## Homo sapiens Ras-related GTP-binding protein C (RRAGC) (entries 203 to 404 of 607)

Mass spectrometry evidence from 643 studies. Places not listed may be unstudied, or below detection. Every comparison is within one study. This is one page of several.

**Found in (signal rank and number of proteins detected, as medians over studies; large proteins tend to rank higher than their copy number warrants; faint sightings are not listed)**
* SW480 cells [#3000 of 7900 (3 studies, 3000 to 3500)]
* exocrine pancreas [#2800 of 6700 (1 study)]
* CD4+ T cells [#3000 of 7700 (1 study)]
* SK-OV-3 cells [#2200 of 3900 (2 studies, 1800 to 2600)]
* mesangial cells [#2900 of 6800 (1 study)]
* olfactory bulb [#1800 of 2700 (1 study)]
* OVCAR-8 cells [#2700 of 6000 (1 study)]
* A673 cells [#2800 of 6300 (1 study)]
* U251 cells [#2800 of 6600 (2 studies, 1800 to 3900)]
* BJ-5ta cells [#2800 of 6400 (1 study)]
* double-positive cells [#2700 of 5800 (1 study)]
* CD8+ CAR-T cells [#2800 of 6400 (1 study)]
* A375R cells [#2600 of 5600 (1 study)]
* cultured cancer cells [#3200 of 8300 (1 study)]
* olfactory neuroepithelial cells [#1900 of 2900 (1 study)]
* pheochromocytoma cells [#2100 of 3600 (1 study)]
* WM239A cells [#3000 of 7200 (1 study)]
* MIA PaCa-2 cells [#2800 of 6100 (7 studies, 1800 to 4000)]
* EA.hy926 cells [#3200 of 7900 (2 studies, 3100 to 3200)]
* mobilized peripheral blood CD34+ cells [#3300 of 8300 (1 study)]
* brain [#2500 of 5100 (3 studies, 2500 to 3300)]
* U2OS cells [#3100 of 7400 (7 studies, 2300 to 5600)]
* esophagus [#2800 of 5900 (2 studies, 2500 to 3100)]
* 1BR3-hTERT cells [#3100 of 7400 (1 study)]
* Caco-2 cells (Homo sapiens with Severe acute respiratory syndrome coronavirus 2) [#2900 of 6300 (2 studies, 2100 to 3600)]
* patient-derived tumoroids [#2900 of 6600 (1 study)]
* AML blasts [#2600 of 5000 (1 study)]
* right atrial appendage [#2300 of 3900 (1 study)]
* cerebral cortex [#2700 of 5600 (3 studies, 2000 to 3200)]
* CD8+ T cells [#2000 of 2900 (1 study)]
* peripheral blood mononuclear cells [#2800 of 6100 (4 studies, 2500 to 3000)]
* liver metastasis [#3000 of 7000 (1 study)]
* N/TERT-1 keratinocytes [#3000 of 6900 (1 study)]
* metastatic pancreatic ductal adenocarcinoma tumor [#3000 of 7000 (1 study)]
* LP-1 cells [#3300 of 8100 (1 study)]
* iPSC-derived cardiac cells [#3000 of 6800 (1 study)]
* UT-7 cells [#2800 of 5900 (1 study)]
* pancreatic cancer cells [#2800 of 5900 (2 studies, 2000 to 3600)]
* synovial fibroblasts [#2800 of 6000 (1 study)]
* Ewing sarcoma xenograft tumors (Homo sapiens with Mus musculus) [#2800 of 5600 (1 study)]
* GP2d cells [#2900 of 6200 (1 study)]
* MDA-MB-231 cells [#2800 of 5700 (17 studies, middle half 2500 to 3300)]
* HEK293T cells [#3100 of 7100 (18 studies, middle half 2700 to 4300)]
* cerebellum [#2100 of 3300 (2 studies, 1900 to 2400)]
* U937 cells [#2900 of 6100 (4 studies, 2300 to 5100)]
* hTERT RPE-1 cells [#3300 of 7800 (2 studies, 2400 to 4200)]
* prefrontal cortex [#3400 of 8500 (1 study)]
* OVSAHO cells [#2600 of 5000 (1 study)]
* Calu-3 cells (Homo sapiens with Severe acute respiratory syndrome coronavirus 2) [#3200 of 7400 (3 studies, 2800 to 3400)]
* lentoid bodies [#3500 of 8700 (1 study)]
* neural progenitor cells [#3200 of 7300 (3 studies, 2900 to 5000)]
* KBM-7 cells [#3300 of 7500 (1 study)]
* T47D cells [#2800 of 5600 (5 studies, 1200 to 3000)]
* HMEC-1 cells [#2200 of 3300 (1 study)]
* A375 cells [#2900 of 5900 (4 studies, 2800 to 3500)]
* organotypic epidermis [#3100 of 6700 (1 study)]
* MCF7 cells [#3100 of 6700 (12 studies, middle half 2900 to 4400)]
* MM.1S cells [#3100 of 6800 (5 studies, 1300 to 3300)]
* OECM-1 cells [#3100 of 6700 (1 study)]
* A549 cells (Homo sapiens with Influenza A virus) [#3600 of 8800 (2 studies, 2800 to 4400)]
* HFFF-TERT fibroblasts (Homo sapiens with Human betaherpesvirus 5) [#3200 of 7000 (2 studies, 2700 to 3700)]
* SET-2 cells [#2900 of 5900 (1 study)]
* skin organoid epidermis [#3200 of 7100 (1 study)]
* pancreatic duct-like organoids [#2500 of 4200 (1 study)]
* tumor pericytes [#2900 of 5600 (1 study)]
* differentiated neural progenitor cells [#3000 of 5900 (1 study)]
* TEX cells [#3200 of 6800 (1 study)]
* cancer-associated fibroblasts [#3200 of 6700 (2 studies, 2100 to 4200)]
* OMM2.3 cells [#2200 of 3300 (1 study)]
* MCF7-TR cells [#2200 of 3100 (1 study)]
* sperm [#3200 of 6800 (2 studies, 3100 to 3300)]
* platelets [#2400 of 3800 (2 studies)]
* SeAx cells [#2300 of 3500 (1 study)]
* intermediate monocytes [#2500 of 4100 (1 study)]
* Huh7 cells (Homo sapiens with SARS coronavirus) [#3200 of 6500 (1 study)]
* K562 cells [#3200 of 6500 (16 studies, middle half 2100 to 3700)]
* coronary artery endothelial cells [#2700 of 4800 (2 studies, 2300 to 3100)]
* stem cell-derived cardiomyocyte aggregates [#2500 of 4000 (1 study)]
* liver [#2800 of 5000 (12 studies, middle half 2600 to 3300)]
* SNU-387 cells [#3200 of 6300 (2 studies, 2800 to 3500)]
* Calu-3 cells [#3400 of 7400 (1 study)]
* lung adenocarcinoma cells [#3300 of 7100 (2 studies, 3100 to 3600)]
* PSN1 cells [#3800 of 8900 (1 study)]
* colorectal tumor [#3600 of 8000 (2 studies, 3200 to 3900)]
* embryonic stem cells [#3800 of 9300 (2 studies, 2400 to 5300)]
* dermal microvascular endothelial cells [#3300 of 6700 (2 studies, 2900 to 3700)]
* SU.86.86 cells [#3600 of 7900 (1 study)]
* medulloblastoma tumor [#3600 of 8300 (1 study)]
* pancreatic stroma [#2900 of 5300 (1 study)]
* OPM-2 cells [#3600 of 8100 (1 study)]
* T cells [#2900 of 5300 (2 studies, 2400 to 3400)]
* HL-60 cells [#3100 of 5700 (1 study)]
* HT-1080 cells [#3700 of 8500 (2 studies, 2700 to 4800)]
* trophectoderm-like cells [#3800 of 8600 (1 study)]
* MV4-11 cells [#3300 of 6700 (3 studies, 1500 to 5600)]
* NCI-H929 cells [#3800 of 8500 (1 study)]
* kidney tubulointerstitium [#3400 of 6800 (1 study)]
* bone marrow mesenchymal stromal cells [#3100 of 5800 (1 study)]
* myotubes [#2800 of 4800 (1 study)]
* BT-474 cells [#3100 of 5800 (4 studies, 2500 to 5900)]
* CD34+ hematopoietic stem/progenitor cells [#3400 of 7000 (1 study)]
* breast tumor [#3100 of 5700 (2 studies, 2300 to 3900)]
* cervical squamous cell carcinoma cells [#3300 of 6300 (1 study)]
* midbrain organoids [#3300 of 6300 (1 study)]
* intestinal organoid monolayers (Homo sapiens with microbial community) [#3300 of 6300 (1 study)]
* Caco-2 cells [#3600 of 7400 (1 study)]
* SK-MEL-2 cells [#3400 of 6600 (1 study)]
* TT cells [#3800 of 8100 (1 study)]
* telencephalic organoids [#3200 of 5900 (1 study)]
* kidney organoids [#2700 of 4200 (1 study)]
* lung tumor [#3200 of 5900 (2 studies, 1600 to 4900)]
* LM3 cells [#3100 of 5300 (1 study)]
* UM-UC-3 cells [#3000 of 5200 (1 study)]
* KM12L4a cells [#3200 of 5600 (1 study)]
* NIH:OVCAR-3 cells [#3000 of 4900 (1 study)]
* A549 cells (Homo sapiens with Simian adenovirus Y25 with Severe acute respiratory syndrome coronavirus 2) [#3400 of 6400 (1 study)]
* CD34+ bone marrow cells [#2700 of 4100 (1 study)]
* TIG-3 cells [#3500 of 6700 (1 study)]
* induced pluripotent stem cells [#3800 of 7700 (11 studies, middle half 3200 to 4900)]
* interventricular septum [#3200 of 5400 (1 study)]
* iPSC-derived cardiomyocyte differentiation culture [#2800 of 4400 (1 study)]
* Ishikawa cells [#3500 of 6800 (1 study)]
* DKFZ-BT40 cells [#3200 of 5600 (1 study)]
* A549 cells [#3700 of 7200 (13 studies, middle half 3400 to 3800)]
* HEL92.1.7 cells [#3300 of 5800 (1 study)]
* A549-hACE2 cells [#3600 of 6700 (1 study)]
* D283 Med cells [#4200 of 9600 (1 study)]
* brain organoids (Homo sapiens with Oropouche virus) [#3200 of 5200 (1 study)]
* induced hepatocytes [#3300 of 5900 (1 study)]
* iPSC-derived cardiomyocytes [#4100 of 8600 (2 studies, 4000 to 4100)]
* SW620 cells [#3600 of 6800 (3 studies, 3500 to 3600)]
* Kasumi-1 cells [#3400 of 5900 (1 study)]
* SD-1 cells [#3300 of 5700 (1 study)]
* frontal cortex [#2800 of 4100 (1 study)]
* A549-hACE2 cells (Homo sapiens with Severe acute respiratory syndrome coronavirus 2) [#3600 of 6700 (1 study)]
* pancreas [#3500 of 6400 (2 studies, 3300 to 3800)]
* U1 cells (Homo sapiens with Human immunodeficiency virus 1) [#3500 of 6400 (1 study)]
* OCI-AML5 cells [#3400 of 5900 (1 study)]
* PL-21 cells [#3400 of 5700 (1 study)]
* CD4+CCR6+ T cells [#3100 of 5000 (1 study)]
* SKM-1 cells [#3400 of 6000 (1 study)]
* KM12C cells [#3700 of 6800 (1 study)]
* SW1463 cells [#4100 of 8600 (1 study)]
* BE(2)-C cells [#3800 of 7400 (1 study)]
* urinary bladder [#3000 of 4600 (1 study)]
* Mono-Mac-6 cells [#3500 of 6000 (1 study)]
* hepatocytes [#3200 of 5100 (1 study)]
* Flp-In 293 cells [#3900 of 7700 (1 study)]
* iPSC-derived midbrain dopaminergic neurons [#3700 of 6800 (2 studies, 3400 to 4000)]
* T24 cells [#4000 of 7700 (2 studies, 2300 to 5600)]
* exocrine pancreas parenchyma [#3500 of 5900 (1 study)]
* SH-SY5Y cells [#4100 of 8400 (9 studies, middle half 2900 to 5300)]
* hippocampus [#3200 of 5000 (2 studies, 3200 to 3300)]
* EOL-1 cells [#3500 of 5900 (1 study)]
* BT-20 cells [#4100 of 8100 (1 study)]
* HPAC cells [#3500 of 6100 (1 study)]
* CA1 region of hippocampus [#3300 of 5300 (1 study)]
* osteosarcoma cells [#3800 of 7100 (1 study)]
* HCT116 cells [#3800 of 7000 (8 studies, middle half 3100 to 4200)]
* DLD-1 cells [#4400 of 9300 (2 studies, 3800 to 5000)]
* IGROV1 cells [#3300 of 5200 (1 study)]
* medulloblastoma [#4000 of 7700 (2 studies, 3600 to 4400)]
* AsPC-1 cells [#3700 of 6700 (1 study)]
* bone marrow mesenchymal stem cells [#3900 of 7100 (1 study)]
* SUM159PT cells [#3400 of 5600 (3 studies, 2500 to 3800)]
* KG-1 cells [#3600 of 6000 (1 study)]
* GSC456 glioblastoma stem cells [#3900 of 7000 (1 study)]
* colon organoids [#3800 of 6800 (1 study)]
* KM12SM cells [#3800 of 6700 (1 study)]
* HaCaT cells [#4200 of 8100 (2 studies, 2800 to 5500)]
* colon cancer cells [#3600 of 6100 (1 study)]
* DKFZ-BT66 cells [#3500 of 5700 (1 study)]
* MM6 cells [#3600 of 5900 (1 study)]
* SK-N-BE(2) cells (Homo sapiens with Human alphaherpesvirus 3) [#3500 of 5600 (1 study)]
* mesenchymal stem cells [#3900 of 6900 (2 studies, 3700 to 4100)]
* neural stem cells [#4300 of 8400 (2 studies, 1800 to 6800)]
* cholangiocytes [#4100 of 7500 (1 study)]
* RS4;11 cells [#3600 of 5800 (1 study)]
* SK-N-BE(2)-C cells [#3300 of 4700 (1 study)]
* MOLM-13 cells [#4200 of 7600 (2 studies, 3300 to 5000)]
* colon [#3700 of 5800 (2 studies, 2700 to 4700)]
* colorectal cancer organoids [#3900 of 6400 (1 study)]
* iPSC-derived neuronal cells [#4200 of 7600 (1 study)]
* OCI-Ly1 cells [#4300 of 7900 (1 study)]
* SK-N-BE(2) cells [#3600 of 5600 (1 study)]
* EGI-1 cells [#3700 of 5800 (1 study)]
* SIG-M5 cells [#3700 of 5800 (1 study)]
* QBI-293 cells [#4100 of 7000 (1 study)]
* SEM cells [#4400 of 8100 (1 study)]
* hESC-derived organoids [#4100 of 7200 (1 study)]
* NT2-D1 cells [#3500 of 5000 (1 study)]
* SK-MEL-28 cells [#5100 of 11000 (1 study)]
* giant cell tumor of bone cells [#4200 of 7000 (1 study)]
* HepG2 cells [#4500 of 8200 (9 studies, middle half 3200 to 4600)]
* A549 cells (Homo sapiens with Human adenovirus C serotype 5) [#3700 of 5600 (1 study)]
* ML-2 cells [#3800 of 5800 (1 study)]
* Merkel cell carcinoma xenograft tumor (Homo sapiens with Mus musculus) [#5200 of 11000 (1 study)]
* OCI-AML3 cells [#3900 of 6000 (1 study)]
* LS1034 cells [#4400 of 7900 (1 study)]
* low-grade serous ovarian carcinoma cell lines [#3700 of 5500 (1 study)]
* DU145 cells [#3900 of 6000 (1 study)]
* SaOS-2 cells [#3700 of 5400 (2 studies, 2600 to 4800)]